# ZNF449 (Zinc finger protein 449) in Homo sapiens [Q6P9G9]

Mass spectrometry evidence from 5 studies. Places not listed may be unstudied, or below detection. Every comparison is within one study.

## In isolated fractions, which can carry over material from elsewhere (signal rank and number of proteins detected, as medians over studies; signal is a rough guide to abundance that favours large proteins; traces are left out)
- HEK293T cells, microsomes  #540 of 5600 (1 study)

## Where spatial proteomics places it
- nucleus  NCI-H1975 cells, HEK293 cells
- high-density nucleosol, including ribosome  NCI-H322 cells, U251 cells

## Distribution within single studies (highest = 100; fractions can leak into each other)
- fractions of HEK293T cells: microsomes 100, SEC61b-positive ER membrane vesicles 44, whole 38

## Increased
- day 1 vs day 0 of neuronal differentiation — H9 human embryonic stem cells differentiating into induced neurons by NGN2 induction — 1.5x (n=2)
- day 2 vs day 0 of neuronal differentiation — H9 human embryonic stem cells differentiating into induced neurons by NGN2 induction — 1.5x (n=2)
- day 4 vs day 0 of neuronal differentiation — H9 human embryonic stem cells differentiating into induced neurons by NGN2 induction — 1.7x (n=2)
- day 6 vs day 0 of neuronal differentiation — H9 human embryonic stem cells differentiating into induced neurons by NGN2 induction — 1.6x (n=2)
- day 8 vs day 0 of neuronal differentiation — H9 human embryonic stem cells differentiating into induced neurons by NGN2 induction — 1.3x (n=2)

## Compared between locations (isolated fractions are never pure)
- microsomes vs cell lysate — human HEK293T cells expressing cleavable epitope-tagged SEC61b — 2.6x higher (n=3)